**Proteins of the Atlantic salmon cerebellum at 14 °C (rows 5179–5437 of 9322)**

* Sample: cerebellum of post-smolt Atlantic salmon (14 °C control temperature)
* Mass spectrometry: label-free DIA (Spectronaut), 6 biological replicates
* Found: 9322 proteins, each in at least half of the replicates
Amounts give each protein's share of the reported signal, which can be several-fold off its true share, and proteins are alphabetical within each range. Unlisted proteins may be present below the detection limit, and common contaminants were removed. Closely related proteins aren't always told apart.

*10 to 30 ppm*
* Abhydrolase domain-containing protein 6 (ABHD6) [B5X3T9]
* Brain-specific angiogenesis inhibitor 3 (adgrb3) [A0A1S3N665]
* A-kinase anchor protein 9 isoform X1 (akap9) [A0A1S3PZP5]
* Angiopoietin-related protein 3 (angptl3) [A0A1S3KJZ5]
* Angiotensinogen (ANGT) [B5X4A7]
* BAG family molecular chaperone regulator 2 isoform X1 (bag2) [B5XEI8]
* Complement C1q tumor necrosis factor-related protein 4 isoform X1 (c1qtnf4) [A0A1S3PR94]
* C2 domain-containing protein 2-like isoform X1 (c2cd2l) [A0A1S3RHD6]
* adenosine deaminase (cecr1) [A0A1S3KQX0]
* complement factor H-related protein 5 (cfhr5) [A0A1S3KL16]
* Calcineurin B homologous protein 1 isoform X1 (chp1) [A0A1S3SR47]
* CL011 protein isoform X1 (cl011) [A0A1S3SHL2]
* Cap-specific mRNA (nucleoside-2'-O-)-methyltransferase 1 (cmtr1) [A0A1S3S9Y0]
* Zinc finger protein 9 isoform X2 (cnbp) [B9ENC0]
* Conserved oligomeric Golgi complex subunit 1 (cog1) [A0A1S3RDB8]
* COMM domain-containing protein 3 (COMD3) [B5XA33]
* COMM domain-containing protein 4 (COMD4) [B5X648]
* Cytochrome c oxidase subunit 7A-related protein, mitochondrial-like (COX7R) [B5XFA9]
* Pentraxin family member (CRP) [B5X672]
* Casein kinase II subunit alpha' isoform X1 (csnk2a2) [A0A1S3KML5]
* Essential for reactive oxygen species protein (cssa28h17orf62) [A0A1S3Q4W3]
* CTLA-2-beta (CTL2B) [B5XBI7]
* Lariat debranching enzyme isoform X1 (dbr1) [A0A1S3P035]
* Cytoplasmic dynein 1 intermediate chain 2 isoform X1 (dc1i2) [A0A1S3NVL8]
* DNAation factor subunit alpha isoform X1 (dffa) [A0A1S3ME01]
* Dehydrogenase/reductase SDR family member 11 (DHR11) [B5XAG0]
* Dehydrogenase/reductase SDR family member 7B isoform X2 (dhrs7b) [A0A1S3R5S7]
* 2,5-diketo-D-gluconic acid reductase A isoform X1 (dkga) [A0A1S3LHK7]
* Dynein light chain 1, axonemal (DNAL1) [B5XD00]
* Developmentally-regulated GTP-binding protein 1 (DRG1) [B5XBM0]
* Dual specificity protein phosphatase 23 (DUS23) [B5XEV4]
* Polycomb protein EED (eed) [A0A1S3MTD0]
* EH domain-containing protein 3 (EHD3) [B5X2P2]
* Eukaryotic translation initiation factor 5B (eif5b) [A0A1S3MSD5]
* Eukaryotic translation initiation factor 6 (eif6) [A0A1S3P1G5]
* Exocyst complex component 1 isoform X1 (exoc1) [A0A1S3PA57]
* FAM114A2 (F1142) [C0HBG7]
* FAM50A (FA50A) [B9EM19]
* Protein FAM160B1 (fam160b1) [A0A1S3N498]
* Gem-associated protein 2 (GEMI2) [B5XGF4]
* Glucose-fructose oxidoreductase domain-containing protein 1 (gfod1) [A0A1S3Q9H0]
* Beta-galactosidase (glb1) [A0A1S3RG06]
* Glycine N-methyltransferase (gnmt) [A0A1S3KSQ5]
* glutathione transferase (GSTA3) [B5X779]
* Hyaluronan and proteoglycan link protein 1 (hapln1) [A0A1S3KYN8]
* Histone deacetylase (HDA1B) [B5X2E0]
* Huntingtin-interacting protein 1-related protein isoform X1 (hip1r) [A0A1S3NMX8]
* Hematological and neurological expressed 1 protein (HN1) [B5DG76]
* Inosine-5'-monophosphate dehydrogenase (impdh2) [B5DG43]
* DENN domain-containing protein 11 (kiaa1147) [A0A1S3KPW5]
* Kinase C alpha type (KPCA) [B5XG00]
* Laminin subunit alpha-2 (lama2) [A0A1S3S876]
* Protein ERGIC-53 isoform X1 (lman1) [A0A1S3LU13]
* Lipase maturation factor (lmf1) [A0A1S3NER0]
* Protein kinase C-binding protein 1 isoform X1 (LOC100195767) [A0A1S3LHV7]
* Caprin-1 isoform X1 (LOC100195798) [A0A1S3MIS8]
* Alkaline phosphatase (LOC100286407) [A0A1S3LDI5]
* Calcium signal-modulating cyclophilin ligand-like (LOC106560687) [A0A1S3KKY9]
* C-factor-like isoform X1 (LOC106560815) [A0A1S3KLK7]
* Transporter (LOC106560993) [A0A1S3KMZ3]
* Potassium voltage-gated channel subfamily A member 1-like (LOC106561674) [A0A1S3KRT6]
* Calretinin (LOC106562260) [A0A1S3KV60]
* Kinesin-like protein (LOC106562392) [A0A1S3KWQ7]
* Membrane-associated phosphatidylinositol transfer protein 2-like isoform X1 (LOC106562412) [A0A1S3KVP8]
* LRP chaperone MESD (LOC106562689) [A0A1S3KWX9]
* alpha-1,2-Mannosidase (LOC106563127) [A0A1S3KYP4]
* BMP/retinoic acid-inducible neural-specific protein 1 (LOC106563266) [A0A1S3KZQ4]
* Tripartite motif-containing protein 3-like (LOC106563878) [A0A1S3L2U1]
* Pyrroline-5-carboxylate reductase (LOC106564349) [A0A1S3L514]
* Nuclear pore complex protein Nup133-like (LOC106564728) [A0A1S3L689]
* 5'-AMP-activated protein kinase subunit beta-1-like isoform X1 (LOC106565185) [A0A1S3L968]
* Calcium-dependent secretion activator 1 isoform X6 (LOC106565849) [A0A1S3LEI9]
* Eukaryotic translation initiation factor 4 gamma 3-like isoform X1 (LOC106565887) [A0A1S3LDU3]
* Methyl-CpG-binding protein 2-like (LOC106566345) [A0A1S3LG04]
* Syntaphilin-like (LOC106566447) [A0A1S3LHF7]
* adenylate cyclase (LOC106566714) [A0A1S3LHT5]
* CAP-Gly domain-containing linker protein 2-like isoform X1 (LOC106567552) [A0A1S3LPI7]
* Protein LAP2-like isoform X1 (LOC106567581) [A0A1S3LNL4]
* Nuclear pore complex protein Nup88-like (LOC106567676) [A0A1S3LQ55]
* Spectrin beta chain, non-erythrocytic 4-like (LOC106567935) [A0A1S3LRV9]
* A-kinase anchor protein 10, mitochondrial-like isoform X1 (LOC106567970) [A0A1S3LQZ9]
* Coronin (LOC106568201) [A0A1S3LTB3]
* Protein Hook homolog 3-like (LOC106568554) [A0A1S3LUC7]
* Phosphodiesterase (LOC106568722) [A0A1S3LV06]
* AP-1 complex subunit gamma (LOC106569429) [A0A1S3LZI4]
* Semaphorin-4E-like (LOC106569521) [A0A1S3M054]
* Netrin-G2-like (LOC106569798) [A0A1S3M122]
* Leucine-rich repeat-containing protein 16A-like isoform X1 (LOC106569926) [A0A1S3M284]
* Sodium/potassium-transporting ATPase subunit alpha (LOC106569974) [A0A1S3M234]
* Insulin-like growth factor 2 mRNA-binding protein 3 isoform X1 (LOC106570533) [A0A1S3M5V5]
* CLIP-associating protein 2-like (LOC106570630) [A0A1S3M683]
* Calcium/calmodulin-dependent protein kinase type II subunit beta-like (LOC106570801) [A0A1S3M6J4]
* Apolipoprotein B-100-like (LOC106571178) [A0A1S3M854]
* PH and SEC7 domain-containing protein 3-like isoform X1 (LOC106571427) [A0A1S3M9X7]
* Serine/threonine protein phosphatase 2A regulatory subunit (LOC106571593) [A0A1S3MAW4]
* Kelch repeat and BTB domain-containing protein 11-like (LOC106571624) [A0A1S3MBH5]
* Cytochrome c oxidase subunit 4 (LOC106572114) [A0A1S3ME36]
* Neurofascin-like isoform X1 (LOC106572405) [A0A1S3MG19]
* Prefoldin subunit 4 (LOC106572636) [A0A1S3MHB8]
* Guanidinoacetate N-methyltransferase (LOC106573878) [A0A1S3MNT5]
* Small glutamine-rich tetratricopeptide repeat (TPR)-containing (LOC106573934) [B5DGG3]
* Syntaxin-6-like isoform X1 (LOC106574072) [A0A1S3MPH6]
* protein-tyrosine-phosphatase (LOC106574264) [A0A1S3MR04]
* Septin (LOC106574278) [A0A1S3MQS4]
* Anion exchange protein (LOC106574399) [A0A1S3MR74]
* Tensin-like (LOC106575599) [A0A1S3MY63]
* BTB/POZ domain-containing protein KCTD12-like (LOC106575925) [A0A1S3MY29]
* Tudor domain-containing protein 3 (LOC106575945) [A0A1S3MYD9]
* Transcription intermediary factor 1-alpha-like isoform X1 (LOC106575954) [A0A1S3MYP8]
* Multidrug resistance protein 1-like (LOC106576009) [A0A1S3MYY0]
* Dedicator of cytokinesis protein 4-like isoform X1 (LOC106576073) [A0A1S3MZA9]
* Methionine aminopeptidase 2 (LOC106576295) [A0A1S3N1H2]
* protein-tyrosine-phosphatase (LOC106576571) [A0A1S3N1U4]
* tRNA N6-adenosine threonylcarbamoyltransferase (LOC106576589) [C0HD86]
* Transcription factor A, mitochondrial-like (LOC106577401) [A0A1S3N5S6]
* DENN domain-containing protein 4C-like isoform X1 (LOC106577584) [A0A1S3N720]
* UDP-glucose 4-epimerase (LOC106578183) [A0A1S3NA54]
* Zinc finger protein 574-like (LOC106578208) [A0A1S3NA32]
* RNA-binding protein 42 (LOC106578518) [A0A1S3NBR1]
* Cadherin-6-like (LOC106578592) [A0A1S3NCC8]
* Sickle tail protein-like isoform X1 (LOC106578639) [A0A1S3NCC4]
* Protein FAM49B-like (LOC106578680) [A0A1S3NDP5]
* ABC-type glutathione-S-conjugate transporter (LOC106578846) [A0A1S3NDN7]
* Arf-GAP with dual PH domain-containing protein 1-like isoform X1 (LOC106579021) [A0A1S3NER5]
* Neurogenic differentiation factor 2-like (LOC106579148) [A0A1S3NFJ5]
* Uncharacterized protein zgc:112496 (LOC106579221) [A0A1S3NG57]
* Angiotensin-converting enzyme (LOC106579262) [A0A1S3NGB5]
* Uncharacterized protein LOC106579666 (LOC106579666) [A0A1S3NIK1]
* Mothers against decapentaplegic homolog (LOC106580048) [A0A1S3NL12]
* Hibernation-specific plasma protein HP-55-like (LOC106580072) [A0A1S3NL72]
* Small G protein signaling modulator 1-like isoform X1 (LOC106580096) [A0A1S3NLD2]
* Armadillo repeat protein deleted in velo-cardio-facial syndrome homolog isoform X1 (LOC106580469) [A0A1S3NP74]
* BAG family molecular chaperone regulator 4-like (LOC106580575) [A0A1S3NPT5]
* UPF0600 protein C5orf51 homolog (LOC106580621) [A0A1S3NPJ4]
* Amine oxidase (LOC106581942) [A0A1S3NX19]
* Fibronectin (LOC106582526) [A0A1S3P0Q0]
* Unconventional myosin-X-like (LOC106582557) [A0A1S3P120]
* Charged multivesicular body protein 4b-like (LOC106582625) [A0A1S3P1B9]
* SLIT-ROBO Rho GTPase-activating protein 2-like isoform X1 (LOC106582832) [A0A1S3P2N5]
* ER membrane protein complex subunit 3 (LOC106583189) [A0A1S3P4Q4]
* Phospholipid transfer protein-like (LOC106583677) [A0A1S3P7R9]
* Histone deacetylase 11-like (LOC106583843) [A0A1S3P8M9]
* Ras-related protein R-Ras-like (LOC106583918) [A0A1S3P8Y2]
* Volume-regulated anion channel subunit LRRC8D-like isoform X1 (LOC106584155) [A0A1S3PAB8]
* Aquaporin-4-like isoform X1 (LOC106584191) [A0A1S3PAK3]
* MORC family CW-type zinc finger protein 2A-like (LOC106584997) [A0A1S3PFL7]
* GA-binding protein alpha chain-like (LOC106586689) [A0A1S3PR32]
* RNA helicase (LOC106586794) [A0A1S3PQH9]
* HEAT repeat-containing protein 3-like isoform X1 (LOC106587571) [A0A1S3PV38]
* ATP synthase F1 subunit epsilon (LOC106588193) [B5X6Y7]
* Chromosomal protein D1-like (LOC106588245) [A0A1S3PZA6]
* E2/E3 hybrid ubiquitin-protein ligase UBE2O-like isoform X1 (LOC106588250) [A0A1S3PXY0]
* Ectonucleotide pyrophosphatase/phosphodiesterase family member 2-like (LOC106588366) [A0A1S3PYG0]
* Inhibitor of growth protein (LOC106588433) [A0A1S3PZ43]
* Ras/Rap GTPase-activating protein SynGAP-like isoform X1 (LOC106588535) [A0A1S3PZK2]
* Tectonin beta-propeller repeat-containing protein 1-like (LOC106589579) [A0A1S3Q5K0]
* Microtubule-associated protein (LOC106590274) [A0A1S3Q9B2]
* Dipeptidyl aminopeptidase-like protein 6 isoform X1 (LOC106590427) [A0A1S3QAL9]
* Microfibril-associated glycoprotein 4-like isoform X1 (LOC106591053) [A0A1S3QCJ5]
* Zinc finger and BTB domain-containing protein 14-like (LOC106591122) [A0A1S3QCR0]
* Synaptojanin-2-binding protein-like (LOC106591813) [A0A1S3QF29]
* Collagen alpha-2(VI) chain-like (LOC106591834) [A0A1S3QF01]
* Dynamin-2-like (LOC106593274) [A0A1S3QL47]
* Phosphoribosyl pyrophosphate synthase-associated protein 2 (LOC106593728) [A0A1S3QLF0]
* Receptor-type tyrosine-protein phosphatase epsilon-like (LOC106594265) [A0A1S3QM13]
* Lethal(2) giant larvae protein homolog 1-like (LOC106595760) [A0A1S3QRH7]
* Lethal(2) giant larvae protein homolog 1-like (LOC106596019) [A0A1S3QRY8]
* Protein 4.1 homolog (LOC106597569) [A0A1S3QX36]
* Collagen alpha-1(XVIII) chain-like isoform X1 (LOC106599284) [A0A1S3R2F7]
* Armadillo repeat-containing protein 1 (LOC106599443) [A0A1S3R1B2]
* Leucine-rich repeat and immunoglobulin-like domain-containing nogo receptor-interacting protein 2 (LOC106600486) [A0A1S3R5C9]
* Coatomer subunit zeta (LOC106600844) [A0A1S3R7C0]
* Noelin-2-like isoform X1 (LOC106601278) [A0A1S3RAS8]
* Ankyrin repeat domain-containing protein 40-like (LOC106601683) [A0A1S3RAW5]
* Tectonin beta-propeller repeat-containing protein 1-like (LOC106601830) [A0A1S3S2N6]
* Proteasome subunit beta (LOC106603098) [A0A1S3RIW7]
* Protocadherin alpha-C2-like (LOC106603251) [A0A1S3RIL9]
* 52 kDa repressor of the inhibitor of the protein kinase-like (LOC106603542) [A0A1S3RKP6]
* Moesin-like (LOC106604268) [A0A1S3RQX9]
* Cohesin subunit SA (LOC106604302) [A0A1S3RPU1]
* MORC family CW-type zinc finger protein 3-like isoform X1 (LOC106604358) [A0A1S3RQ55]
* Glutamate receptor (LOC106604527) [A0A1S3RR22]
* Prominin-1-A-like isoform X1 (LOC106604539) [A0A1S3RR69]
* Saxitoxin and tetrodotoxin-binding protein 2-like (LOC106604696) [A0A1S3RTD1]
* Poliovirus receptor-like isoform X1 (LOC106605406) [A0A1S3RXE5]
* Non-syndromic hearing impairment protein 5-like (LOC106606044) [A0A1S3RZE6]
* Aminoacyl tRNA synthase complex-interacting multifunctional protein 2-like (LOC106606672) [A0A1S3S257]
* CD2 antigen cytoplasmic tail-binding protein 2-like (LOC106606875) [A0A1S3S383]
* tRNA-splicing endonuclease subunit Sen54-like isoform X1 (LOC106606960) [A0A1S3S3I7]
* RNA binding protein fox-1 homolog 2-like isoform X1 (LOC106607090) [A0A1S3S4I8]
* Uncharacterized protein C1orf198 homolog (LOC106607800) [A0A1S3S8G8]
* Epoxide hydrolase 1 (LOC106607860) [A0A1S3S8V3]
* Sodium/potassium/calcium exchanger 4-like isoform X1 (LOC106608207) [A0A1S3SAY0]
* DNA helicase (LOC106608762) [A0A1S3SDD5]
* Uncharacterized protein si:ch1073-126c3.2 (LOC106608805) [A0A1S3SDM0]
* Protein piccolo-like (LOC106609641) [A0A1S3SIB7]
* protein-tyrosine-phosphatase (LOC106609687) [A0A1S3SIG3]
* ATP synthase mitochondrial F1 complex assembly factor 2-like isoform X1 (LOC106609766) [A0A1S3SIS9]
* Thyrotropin-releasing hormone-degrading ectoenzyme-like (LOC106609814) [A0A1S3SIZ2]
* Plasma protease C1 inhibitor-like (LOC106609962) [A0A1S3SJI8]
* F-box only protein 41-like isoform X1 (LOC106609977) [A0A1S3SJM8]
* Endoplasmic reticulum lectin (LOC106611219) [A0A1S3SQP7]
* Required for meiotic nuclear division protein 1 homolog (LOC106611322) [A0A1S3SRA9]
* XK-related protein (LOC106611359) [A0A1S3SRM8]
* Tetratricopeptide repeat protein 9A-like (LOC106611415) [A0A1S3SRW4]
* Acidic fibroblast growth factor intracellular-binding protein-like (LOC106611755) [A0A1S3STU9]
* ES1 protein homolog, mitochondrial-like (LOC106612300) [A0A1S3SWU6]
* Hepatocyte cell adhesion molecule-like (LOC106612425) [A0A1S3SXF1]
* non-specific serine/threonine protein kinase (LOC106612588) [A0A1S3SYE2]
* 28S ribosomal protein S22, mitochondrial-like (LOC106613113) [A0A1S3T1Q4]
* Beta-arrestin-1 isoform X1 (LOC106613326) [A0A1S3T2T1]
* FAS-associated factor 1-like isoform X1 (LOC106613896) [A0A1S3T689]
* Phosphatidylinositol-3,5-bisphosphate 3-phosphatase (MTMR2) [C0H903]
* Mx1 protein (mx2) [Q98990]
* N-acylneuraminate-9-phosphatase (nanp) [A0A1S3RSN6]
* Ubiquitin-like protein NEDD8 (nedd8) [A0A1S3SDT9]
* Nucleolar protein 5 (NOL5) [B5X218]
* Nuclear speckle splicing regulatory protein 1 (nsrp1) [A0A1S3L2F1]
* Iron-sulfur protein NUBPL isoform X1 (nubpl) [A0A1S3RBT1]
* Nucleoporin Nup37 isoform X1 (nup37) [A0A1S3SHG7]
* Phosphofurin acidic cluster sorting protein 2 isoform X1 (pacs2) [A0A1S3SS32]
* PDZ domain-containing protein 11 isoform X1 (pdzd11) [A0A1S3STG3]
* Proenkephalin A (PENK) [B5X739]
* phosphoglucomutase (alpha-D-glucose-1,6-bisphosphate-dependent) (pgm2l1) [A0A1S3SXH9]
* Geranylgeranyl transferase type-2 subunit beta (PGTB) [B5X2U5]
* Pleckstrin homology domain-containing family A member 1 isoform X1 (pkha1) [A0A1S3Q308]
* E3 ubiquitin-protein ligase PPP1R11 (ppp1r11) [A0A1S3Q462]
* Proteasome subunit beta (PSB4) [B5X9D0]
* 26S proteasome non-ATPase regulatory subunit 7 (PSD7) [B9EMK0]
* Pleiotrophic factor-alpha-1 (PTA1) [B9ENR2]
* Reticulocalbin-1 (rcn1) [A0A1S3KWB8]
* 40S ribosomal protein S15 (rig) [Q9YGQ0]
* 39S ribosomal protein L39, mitochondrial-like (RM39) [B5XET4]
* 60S ribosomal protein L32 (rpl32) [B5DG97]
* U3 small nucleolar RNA-interacting protein 2 (rrp9) [A0A1S3P6R5]
* RuvB-like helicase (RUVB1) [B5X3S2]
* Protein S100 (s100z) [A0A1S3LSA5]
* Selenocysteine lyase (SCLY) [C0HB38]
* SCY1-like protein 2 isoform X1 (scyl2) [A0A1S3SEU6]
* Seizure 6-like protein 2 (sez6l2) [A0A1S3R705]
* Splicing factor, proline- and glutamine-rich isoform X1 (sfpq) [B5X173]
* Slit homolog 1 protein isoform X1 (slit1) [A0A1S3T033]
* SWI/SNF-related matrix-associated actin-dependent regulator of chromatin subfamily D member 1 (smarcd1) [A0A1S3P7V3]
* Sorting nexin-4 isoform X1 (snx4) [A0A1S3PNK7]
* vesicle-fusing ATPase (spata5) [A0A1S3ST27]
* SPARC (SPRC) [B5X4D7]
* RNA polymerase II subunit A C-terminal domain phosphatase SSU72 (ssu72l) [B5DG63]
* Sin3 histone deacetylase corepressor complex component SDS3 isoform X1 (suds3) [A0A1S3PGG8]
* Retinoic acid receptor responder protein 3 (TIG3) [B5XEC1]
* Transmembrane 9 superfamily member (TM9S2) [B5X419]
* Translation machinery-associated protein 16 (tma16) [A0A1S3QBW9]
* tRNA (adenine(58)-N(1))-methyltransferase non-catalytic subunit TRM6 (trmt6) [A0A1S3MC45]
* E3 ubiquitin-protein ligase UBR7 isoform X1 (ubr7) [A0A1S3MB48]
* Nucleolar transcription factor 1 isoform X1 (ubtf) [A0A1S3S301]
* Vacuolar protein sorting-associated protein 13C (vps13c) [A0A1S3PWS6]
* Serine/threonine-protein kinase VRK3 isoform X1 (vrk3) [A0A1S3KUS7]
* tRNA (guanine-N(7)-)-methyltransferase non-catalytic subunit WDR4 (wdr4) [A0A1S3PQY8]
* Y-box-binding protein 2-A (YBX2A) [B5X2B2]
* Fibronectin type-III domain-containing protein UNQ728/PRO1410 homolog (YK002) [B5XEV7]